## At4g28025 – Uncharacterized protein At4g28025, Arabidopsis thaliana

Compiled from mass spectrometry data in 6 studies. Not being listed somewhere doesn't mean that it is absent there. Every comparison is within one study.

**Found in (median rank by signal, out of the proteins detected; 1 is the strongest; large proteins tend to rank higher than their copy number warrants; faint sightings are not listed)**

- whole plant: #1900 of 7300 (2 studies, 1200 to 2600)
- shoot: #2600 of 5000 (2 studies, 1200 to 4000)

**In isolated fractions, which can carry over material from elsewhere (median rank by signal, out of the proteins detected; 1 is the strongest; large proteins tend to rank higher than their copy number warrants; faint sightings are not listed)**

- leaf, thylakoid membranes: #350 of 1600 (2 studies, 320 to 370)